== Proteome of maize roots grown at ambient soil moisture with autoclaved Andropogon virginicus rhizosphere inoculum [1-218 of 5244] ==

Maize plants were grown in a greenhouse in soil inoculated with autoclaved rhizosphere soil from the drought-tolerant ruderal grass Andropogon virginicus. Autoclaving kills the microbes, so these plants act as the sterile-inoculum control. They were kept at ambient moisture (80% of field capacity), and whole roots were harvested about eight weeks after sowing for label-free proteomics.

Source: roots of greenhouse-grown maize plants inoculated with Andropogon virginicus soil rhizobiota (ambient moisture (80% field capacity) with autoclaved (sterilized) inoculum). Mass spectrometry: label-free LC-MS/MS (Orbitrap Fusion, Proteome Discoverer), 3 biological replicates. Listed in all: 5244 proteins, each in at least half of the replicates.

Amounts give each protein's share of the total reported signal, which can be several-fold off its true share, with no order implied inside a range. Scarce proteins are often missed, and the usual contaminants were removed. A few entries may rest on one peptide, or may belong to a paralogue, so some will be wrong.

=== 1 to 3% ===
A0A3L6GEK5 (S-adenosylmethionine synthase); B6T1T9 (Histone H4); B6T1U2 (Histone H2B); LOC100037748 (Elongation factor 1-alpha); LOC100272913 (Fructose-bisphosphate aldolase); LOC100282150 (Adenosylhomocysteinase); SUS1 (Sucrose synthase 2); ZEAMMB73_Zm00001d028998 (submitted name: Hydroxyproline-rich glycoprotein family protein); ZEAMMB73_Zm00001d035156 (Glyceraldehyde-3-phosphate dehydrogenase); ZEAMMB73_Zm00001d051161 (Phenylalanine ammonia-lyase); Zm00014a_037403 (5-methyltetrahydropteroyltriglutamate--homocysteine S-methyltransferase).

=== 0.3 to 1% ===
A0A317YEM3 (submitted name: Elongation factor 2); A0A3L6EW28 (V-ATPase 69 kDa subunit); atp1-a2 (ATP synthase subunit alpha); B4FBF4 (Serine hydroxymethyltransferase); B4FNQ0 (BSD domain-containing protein); B6SVV9 (ATP synthase subunit beta); B6TNI6 (submitted name: DREPP4 protein); B6U297 (Lipoxygenase); B7ZZ40 (Tubulin beta chain); comt (submitted name: O-methyltransferase); CYP (Peptidyl-prolyl cis-trans isomerase); ENO1_5 (Phosphopyruvate hydratase); GRF1_0 (submitted name: 14-3-3-like protein GF14-6); gst3a (Glutathione transferase); LOC100191846 (UTP--glucose-1-phosphate uridylyltransferase).
LOC100192117 (submitted name: Pathogenesis-related protein 10); LOC100280237 (Ribonuclease); LOC100284565 (submitted name: Stem 28 kDa glycoprotein); LOC100501536 (submitted name: Heat shock 70 kDa protein); LOC103639279 (L-ascorbate peroxidase); LOC103647533 (submitted name: Heat shock protein 90-2); LOC541699 (6-phosphogluconate dehydrogenase, decarboxylating); OMT2_0 (submitted name: Putative O-methyltransferase 2); Q9XGC6 (Adenosine kinase); ZEAMMB73_Zm00001d004855 (submitted name: Actin-7); ZEAMMB73_Zm00001d012675 (Glutathione transferase); ZEAMMB73_Zm00001d013644 (5-methyltetrahydropteroyltriglutamate--homocysteine S-methyltransferase); ZEAMMB73_Zm00001d026490 (Plasma membrane ATPase); ZEAMMB73_Zm00001d032695 (Malate dehydrogenase); ZEAMMB73_Zm00001d035037 (submitted name: Fructokinase-2).
ZEAMMB73_Zm00001d039865 (submitted name: Triose phosphate isomerase4); ZEAMMB73_Zm00001d044614 (Clathrin heavy chain); ZEAMMB73_Zm00001d045042 (Sucrose synthase); Zm00014a_006084 (submitted name: VAMP-like protein YKT61); Zm00014a_014246 (Phosphoglycerate kinase).

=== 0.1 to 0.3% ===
A0A317Y622 (40S ribosomal protein S4); A0A317Y8Y6 (submitted name: CBS domain-containing protein CBSX3, mitochondrial); A0A3L6DVP0 (submitted name: Elongation factor 1-beta); A0A3L6DVU1 (Isocitrate dehydrogenase); A0A3L6E3A4 (submitted name: 40S ribosomal protein S2-4); A0A3L6EGK1 (H(+)-exporting diphosphatase); A0A3L6ELM6 (Phosphoenolpyruvate carboxylase); A0A3L6EWE2 (Glutamine synthetase).
A0A3L6FL29 (Transaldolase); A0A3L6FPP5 (L-ascorbate peroxidase); A0A3L6FT33 (Peroxidase); adh1 (submitted name: Alcohol dehydrogenase 1); Ann6 (Annexin); ANT1_1 (submitted name: ADP,ATP carrier protein 1, mitochondrial); B6SJQ6 (Histone H2A); B6T634 (submitted name: Aquaporin PIP2.1).
B6T7X9 (Profilin); B6TBN6 (Pyruvate kinase); B6TCR9 (submitted name: Mitochondrial ATP synthase); B6THG0 (Peroxidase); B6U4D6 (Phenylalanine ammonia-lyase); B6UD26 (submitted name: O-methyltransferase ZRP4); B6UH09 (submitted name: 40S ribosomal protein S14); BIPE3 (Luminal-binding protein 3).
BX9_3 (submitted name: DIMBOA UDP-glucosyltransferase BX9); CAD2 (submitted name: Cinnamyl alcohol dehydrogenase); CAT3 (Catalase); CHIA_0 (Chitinase); cl2-1 (submitted name: Legumin-like protein); CYP73A4_2 (submitted name: Trans-cinnamate 4-monooxygenase); CYP74A2_0 (submitted name: Allene oxide synthase 2); GAPC3 (Glyceraldehyde-3-phosphate dehydrogenase 3, cytosolic).
GSVIVT00037159001_13 (Peroxidase); HSP70-14_1 (submitted name: Heat shock protein 14); IRL (submitted name: Isoflavone reductase IRL); LOC100192106 (submitted name: Patellin-1); LOC100193447 (submitted name: UDP-glucuronic acid decarboxylase 5); LOC100216599 (Aconitate hydratase); LOC100272829 (Cysteine synthase); LOC100273311 (Aspartate aminotransferase).
LOC100277743 (submitted name: Triacylglycerol lipase-like 1); LOC100279513 (Transketolase); LOC100279926 (submitted name: Shepherd-like1); LOC100280155 (Phospholipase D); LOC100280688 (D-3-phosphoglycerate dehydrogenase); LOC100281701 (submitted name: RuBisCO large subunit-binding protein subunit alpha); LOC100282190 (Pyrophosphate--fructose 6-phosphate 1-phosphotransferase subunit beta); LOC100283201 (NAD(P)H dehydrogenase (quinone)).
LOC100283246 (submitted name: Peptidase beta subunit); LOC100283947 (submitted name: Calnexin); LOC100284394 (Glutamate decarboxylase); LOC100284590 (submitted name: Patellin-1); LOC100285226 (submitted name: 14-3-3-like protein); LOC100285246 (submitted name: 40S ribosomal protein S18); LOC100381602 (Nucleoside diphosphate kinase); LOC100381923 (submitted name: Leucine aminopeptidase 2 chloroplastic).
LOC100501585 (submitted name: Monodehydroascorbate reductase homolog1); LOC103626513 (submitted name: Translationally controlled tumor1); LOC103635086 (ATP citrate synthase); LOC103647994 (submitted name: Apyrase 1); LOC103650526 (submitted name: Heat shock 70 kDa protein 3); LOC103650892 (submitted name: 60S ribosomal protein L5-1 homolog a); LOC103654305 (submitted name: Putative apyrase family protein); LOC109939200 (ATP synthase subunit d, mitochondrial).
LOC541649 (submitted name: Eucaryotic initiation factor4); LOC541829 (submitted name: Glutathione transferase11); LOC542115 (Lactoylglutathione lyase); LOC542220 (Glutamate dehydrogenase); LOC542316 (Phosphopyruvate hydratase); LOC542341 (40S ribosomal protein S8); LOC542367 (Glyceraldehyde-3-phosphate dehydrogenase); LOC542454 (60S acidic ribosomal protein P0).
LOC542578 (Phosphoglycerate mutase (2,3-diphosphoglycerate-independent)); LOC732812 (ADP-ribosylation factor); lox3 (submitted name: Lipoxygenase); LPD1_2 (Dihydrolipoyl dehydrogenase); MPT3_2 (submitted name: Mitochondrial phosphate carrier protein 3, mitochondrial); Os02g0220500_1 (submitted name: Elongation factor 1-gamma 2); Os02g0718900_0 (submitted name: ADP,ATP carrier protein, mitochondrial); Os07g0577700_1 (Succinate--CoA ligase).
Os07g0614500_1 (submitted name: Elongation factor 1-delta 1); OsI_031067_1 (Probable 6-phosphogluconolactonase); P80608 (Cysteine synthase); P93804 (Phosphoglucomutase, cytoplasmic 1); pco097024a (submitted name: Cell division control protein 48 homolog D); PDIL1-1 (Protein disulfide-isomerase); PEP4 (Phosphoenolpyruvate carboxylase); PER12_0 (Peroxidase).
PGDH1_1 (D-3-phosphoglycerate dehydrogenase); PRR3 (submitted name: Pathogenesis-related protein); rab17 (submitted name: Dehydrin DHN1); RACK1A_1 (submitted name: Guanine nucleotide-binding protein subunit beta-like protein A); REMO_0 (submitted name: Remorin); rf2 (submitted name: Aldehyde dehydrogenase); ROMT-15_0 (submitted name: Tricin synthase 1); RPL4A_1 (submitted name: 60S ribosomal protein L4-1).
RPL6_0 (60S ribosomal protein L6); RPL7A-2_1 (60S ribosomal protein L7a); RPL9_0 (submitted name: 60S ribosomal protein L9); RPS9C_0 (30S ribosomal protein S4, chloroplastic); SAMS1_0 (S-adenosylmethionine synthase); SODCC.1 (Superoxide dismutase [Cu-Zn] 2); UBF9_0 (Ubiquitin); UGD5_1 (UDP-glucose 6-dehydrogenase).
UPTG (Probable UDP-arabinopyranose mutase 1); ZEAMMB73_Zm00001d003683 (submitted name: 60S ribosomal protein L3-1); ZEAMMB73_Zm00001d011087 (submitted name: Actin-7); ZEAMMB73_Zm00001d014876 (Sucrose synthase); ZEAMMB73_Zm00001d017522 (Tripeptidyl-peptidase II); ZEAMMB73_Zm00001d029087 (Sucrose synthase); ZEAMMB73_Zm00001d031657 (Purple acid phosphatase); ZEAMMB73_Zm00001d033147 (submitted name: 60S ribosomal protein L24-2).
ZEAMMB73_Zm00001d034602 (Methylenetetrahydrofolate reductase); ZEAMMB73_Zm00001d037808 (GOLD domain-containing protein); ZEAMMB73_Zm00001d042453 (Fructose-bisphosphate aldolase); ZEAMMB73_Zm00001d043845 (submitted name: Glutamate synthase 1); ZEAMMB73_Zm00001d046336 (Vacuolar proton pump subunit B); ZEAMMB73_Zm00001d049500 (submitted name: 40S ribosomal protein S3-1); ZEAMMB73_Zm00001d051129 (Succinate--CoA ligase); Zm00014a_004244 (submitted name: Chaperonin CPN60-1, mitochondrial).
Zm00014a_012433 (40S ribosomal protein SA); Zm00014a_013916 (Aconitate hydratase); Zm00014a_014384 (Fructose-bisphosphate aldolase); Zm00014a_015931 (Malate dehydrogenase); Zm00014a_028720 (Uncharacterized protein); Zm00014a_029655 (submitted name: Indole-3-acetaldehyde oxidase); ZRP4_10 (submitted name: O-methyltransferase ZRP4); ZSD1 (submitted name: Zerumbone synthase).

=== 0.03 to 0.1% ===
A0A317Y7X7 (submitted name: Pathogenesis-related protein PRMS); A0A3L6DBM4 (40S ribosomal protein S3a); A0A3L6DNL4 (30S ribosomal protein S8, chloroplastic); B6SS31 (Hydroxyproline-rich glycoprotein family protein); B6T761 (submitted name: 60S ribosomal protein L23a); B6TF69 (Ketol-acid reductoisomerase); B6TIQ9 (submitted name: 60S ribosomal protein L2); B6TM00 (submitted name: 60 ribosomal protein L14); CRT1 (Calreticulin); DHAR2_0 (submitted name: Glutathione S-transferase DHAR2); G6PGH2 (6-phosphogluconate dehydrogenase, decarboxylating); HSP7M_3 (submitted name: Heat shock protein, mitochondrial); HSP90-1 (submitted name: Heat shock protein 90); LOC100193260 (GTP-binding nuclear protein); LOC100193561 (submitted name: O-methyltransferase ZRP4); LOC100216794 (submitted name: 40S ribosomal protein S13); LOC100273222 (submitted name: Ras-related protein ARA-3); LOC100273417 (submitted name: V-type proton ATPase subunit E3); LOC100274318 (submitted name: Mitochondrial dicarboxylate/tricarboxylate transporter DTC).
LOC100279290 (Glucose-6-phosphate 1-dehydrogenase); LOC100280498 (submitted name: Putative TCP-1/cpn60 chaperonin family protein isoform 1); LOC100280576 (submitted name: 16.9 kDa class I heat shock protein 1); LOC100282747 (submitted name: IN2-1 protein); LOC100282837 (submitted name: ATP synthase delta chain); LOC100283536 (submitted name: HXXXD-type acyl-transferase family protein); LOC100384330 (26S proteasome non-ATPase regulatory subunit 2 homolog); LOC100501984 (Histone H2A); LOC103627107 (Aminopeptidase); LOC541830 (Glutathione transferase); lox2 (Lipoxygenase); NDPK1 (Nucleoside diphosphate kinase); OPR7 (submitted name: 12-oxo-phytodienoic acid reductase); PDIL2-2 (Protein disulfide-isomerase); PLAT1 (submitted name: PLAT domain-containing protein 1); PSAT1 (Phosphoserine aminotransferase); RPS5B (submitted name: 40S ribosomal protein S5-2); SODCC.2_1 (Superoxide dismutase); TIF5A (Eukaryotic translation initiation factor 5A).
TUBB7 (Tubulin beta-7 chain); ZEAMMB73_Zm00001d003016 (Phenylalanine ammonia-lyase); ZEAMMB73_Zm00001d005276 (Polyadenylate-binding protein); ZEAMMB73_Zm00001d043601 (Malic enzyme); ZEAMMB73_Zm00001d044648 (Non-reducing end alpha-L-arabinofuranosidase); Zm00014a_005139 (submitted name: 60S ribosomal protein L7-4).

Enzymes of the methionine and S-adenosylmethionine cycle rank near the top: methionine synthase, adenosylhomocysteinase and S-adenosylmethionine synthase. So do phenylpropanoid enzymes such as phenylalanine ammonia-lyase and caffeic acid O-methyltransferase, which fits methyl-group demand for lignin formation in growing roots. Sucrose synthase, glycolytic enzymes and histones are also among the most abundant proteins.